**Negative-mode lipidome of the canine thyroid carcinoma cell line CTAC**

CTAC is a canine thyroid tumour cell line from a veterinary cancer cell line panel. Untreated cells were grown in serum-containing medium, pelleted, and extracted for untargeted reversed-phase LC-MS lipidomics in negative ion mode, as part of a survey of lipid composition related to ferroptosis sensitivity.

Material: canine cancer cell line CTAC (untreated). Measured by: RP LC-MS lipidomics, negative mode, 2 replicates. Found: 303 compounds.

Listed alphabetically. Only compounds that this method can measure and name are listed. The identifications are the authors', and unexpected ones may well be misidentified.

• Arachidonic acid
• CL 16:0_16:1_16:1_18:1 (tentative) [seen in 1 of 2]
• CL 16:0_16:1_18:1_18:1
• CL 16:0_16:1_18:1_20:4 (tentative) [seen in 1 of 2]
• CL 16:0_18:1_18:1_18:1
• CL 16:0_18:1_18:1_20:4 (tentative)
• CL 16:1_16:1_18:1_18:1
• CL 16:1_16:1_18:1_18:2 [seen in 1 of 2]
• CL 16:1_16:1_18:1_20:4 (tentative) [seen in 1 of 2]
• CL 16:1_16:1_18:1_22:4 (tentative)
• CL 16:1_18:1_18:1_18:1
• CL 16:1_18:1_18:1_18:2
• CL 16:1_18:1_18:2_18:2
• CL 16:1_18:1_18:2_20:4 [seen in 1 of 2]
• CL 18:1_18:1_18:1_18:1
• CL 18:1_18:1_18:1_18:2
• CL 18:1_18:1_18:1_20:4 (tentative) [seen in 1 of 2]
• CL 18:1_18:1_18:2_18:2
• CL 18:1_18:1_18:2_20:4 (tentative) [seen in 1 of 2]
• CL 18:1_18:2_18:2_18:2
• DHA
• Eicosatrienoic acid
• EPA
• FA 18:1
• FA 18:2
• FA 20:2
• LPC 16:0
• LPC 16:1
• LPC 18:0
• LPC 18:1
• LPE 16:0
• LPE 16:1
• LPE 18:0
• LPE 18:1
• LPE 20:2
• LPE 20:4
• LPE 22:4
• LPE 22:5
• LPE O-18:1
• LPE P-16:0
• LPE P-20:0
• LPG 18:1
• LPI 18:0
• LPI 18:1
• LPI 20:3
• LPI 20:4
• LPS 18:1
• Palmitic acid
• PC 14:0_16:0
• PC 14:0_16:1
• PC 14:1_20:4
• PC 15:0_16:0
• PC 15:0_16:1
• PC 15:1_16:1
• PC 15:1_18:2
• PC 16:0_16:0
• PC 16:0_16:1
• PC 16:0_17:1
• PC 16:0_18:0
• PC 16:0_18:1
• PC 16:0_18:3
• PC 16:0_20:0
• PC 16:0_20:3
• PC 16:0_20:4
• PC 16:0_20:5
• PC 16:0_22:1
• PC 16:0_22:6
• PC 16:0_24:1
• PC 16:1_16:1
• PC 16:1_17:1
• PC 16:1_18:1
• PC 16:1_18:2
• PC 16:1_18:3
• PC 16:1_20:4
• PC 16:1_20:5
• PC 16:1_22:6
• PC 17:0_18:0
• PC 17:1_18:1
• PC 17:1_20:2
• PC 17:1_20:4
• PC 18:0_18:1
• PC 18:0_18:3
• PC 18:0_18:4
• PC 18:0_20:4
• PC 18:0_20:5
• PC 18:0_22:3
• PC 18:0_22:4
• PC 18:0_22:5
• PC 18:0_22:6
• PC 18:0_24:4
• PC 18:1_18:1
• PC 18:1_18:2
• PC 18:1_19:0
• PC 18:1_19:1
• PC 18:1_20:1
• PC 18:1_20:2
• PC 18:1_20:4
• PC 18:1_20:5
• PC 18:1_22:1
• PC 18:1_22:2
• PC 18:1_22:4
• PC 18:1_22:5
• PC 18:1_22:6
• PC 18:1_24:0
• PC 18:1_24:1
• PC 18:1_24:2
• PC 19:0_20:2
• PC 20:1_20:3
• PC 20:3_20:4
• PC 20:4_20:4
• PC 20:4_22:5
• PC 20:4_22:6
• PC O-16:0/14:0
• PC O-16:0/16:0
• PC O-16:0/16:1
• PC O-16:0/20:4
• PC O-16:0/22:1
• PC O-16:1/18:1
• PC O-18:0/16:0
• PC O-18:0/18:1
• PC O-18:0/20:4
• PC O-18:0/22:1
• PC O-18:0/22:4
• PC O-18:1/16:0
• PC O-18:1/16:1
• PC O-18:1/20:4
• PC O-20:0/16:0
• PC O-22:0/16:0
• PC P-16:0/16:0
• PC P-16:0/20:4
• PC P-16:1/18:1
• PC P-16:1/20:4
• PC P-16:1/22:4
• PC P-18:1/20:4
• PE 14:0_16:0
• PE 14:0_16:1
• PE 14:0_20:4
• PE 16:0/16:0
• PE 16:0_16:1
• PE 16:0_17:1
• PE 16:0_18:0
• PE 16:0_18:1
• PE 16:0_18:3
• PE 16:0_20:3
• PE 16:0_20:4
• PE 16:0_20:5
• PE 16:0_22:6
• PE 16:1_16:1
• PE 16:1_17:1
• PE 16:1_18:1
• PE 16:1_18:2
• PE 16:1_20:3
• PE 16:1_20:4
• PE 16:1_22:5
• PE 16:1_22:6
• PE 17:0_18:0
• PE 17:0_20:3
• PE 17:0_20:4
• PE 17:1_18:1
• PE 18:0_18:1
• PE 18:0_18:2
• PE 18:0_20:1
• PE 18:0_20:2
• PE 18:0_20:4
• PE 18:0_20:5
• PE 18:0_22:4
• PE 18:0_22:5
• PE 18:0_22:6
• PE 18:0_24:4
• PE 18:0_24:5 (tentative)
• PE 18:1/18:1
• PE 18:1_18:2
• PE 18:1_19:0
• PE 18:1_20:1
• PE 18:1_20:2
• PE 18:1_20:4
• PE 18:1_20:5
• PE 18:1_22:0
• PE 18:1_22:1
• PE 18:1_22:6
• PE 18:1_24:0
• PE 18:1_24:1
• PE 18:2_24:0
• PE 18:2_24:1
• PE 19:0_20:2
• PE 20:0_20:4
• PE 20:2_22:2 [seen in 1 of 2]
• PE 20:4_22:0
• PE O-16:0/18:1
• PE O-16:0/20:2
• PE O-16:1/16:1
• PE O-16:1/18:1
• PE O-18:0/16:0
• PE O-18:0/20:2
• PE O-18:0/20:3
• PE O-18:0/22:2
• PE O-18:1/16:0
• PE O-18:1/18:1
• PE O-18:1/20:0
• PE O-18:1/20:1
• PE O-18:1/20:2
• PE O-18:1/22:0
• PE O-18:1/22:1
• PE O-18:1/22:2
• PE O-18:1/22:4
• PE O-20:1/16:0
• PE O-20:1/22:4
• PE O-22:1/20:4
• PE P-16:0/17:1
• PE P-16:0/20:4
• PE P-16:0/20:5
• PE P-16:0/22:4
• PE P-16:1/20:4
• PE P-18:0/17:0
• PE P-18:0/17:1
• PE P-18:0/19:1
• PE P-18:0/20:4
• PE P-18:0/20:5
• PE P-18:0/22:5
• PE P-18:1/16:1
• PE P-18:1/18:1
• PE P-18:1/18:2
• PE P-18:1/20:2
• PE P-18:1/20:4
• PE P-18:1/20:5
• PE P-18:1/22:2
• PE P-18:1/22:4
• PE P-18:1/22:5
• PE P-18:1/22:6
• PE P-20:0/20:4
• PE P-20:0/22:6
• PE P-20:1/22:1
• PE P-20:1/22:2
• PE P-20:1/22:5
• PE P-22:1/20:4
• PG 14:0_18:1
• PG 15:0_18:1 [seen in 1 of 2]
• PG 16:0_22:6
• PG 16:1_22:6
• PG 17:0_18:1
• PG 18:1/18:1
• PG 18:1_22:5
• PG 18:2_22:6
• PG 22:6_22:6
• PI 14:1_18:0
• PI 16:0_18:1
• PI 16:0_20:3
• PI 16:0_20:4
• PI 16:0_22:6
• PI 16:0_24:4
• PI 16:1_18:1
• PI 16:1_20:4
• PI 17:0_20:4
• PI 18:0_18:1
• PI 18:0_18:2
• PI 18:0_20:4
• PI 18:0_22:3
• PI 18:0_22:4
• PI 18:0_22:6
• PI 18:1_18:1
• PI 18:1_20:2
• PI 18:1_20:3
• PI 18:1_20:4
• PI 18:1_20:5
• PI 18:1_22:5
• PI 18:1_22:6
• PI O-18:1_20:4
• PS 16:0_18:0
• PS 16:0_20:3
• PS 16:0_20:4
• PS 16:1_18:1
• PS 16:1_19:1
• PS 17:1_18:0
• PS 18:0_18:1
• PS 18:0_20:1
• PS 18:0_20:2
• PS 18:0_20:3
• PS 18:0_22:4
• PS 18:0_24:6
• PS 18:1_18:1
• PS 18:1_18:2
• PS 18:1_18:4
• PS 18:1_19:1
• PS 18:1_20:4
• PS 18:1_22:0
• PS 18:1_22:1
• PS 18:1_24:0
• PS 18:1_24:1
• PS 18:2_20:3
• PS 19:1_20:4 (tentative)
• PS 20:1_20:2
• PS 20:3_20:3
• PS 20:3_20:4
• PS 20:3_22:5
• PS 20:3_22:6
• PS 20:4_24:1 [seen in 1 of 2]
• PS O-18:1_16:1
• PS O-18:1_18:1
• PS O-18:1_20:4
• PS P-18:1_16:1
• PS P-18:1_18:1
• PS P-18:1_20:4
• Stearic acid

Phosphatidylethanolamine plasmalogens (P-) and other ether-linked PE species form a large share of the identified PE, many carrying 20:4 or 22:6 chains. Free arachidonic acid, EPA and DHA were detected, and cardiolipins indicate mitochondrial membrane lipids in the extract.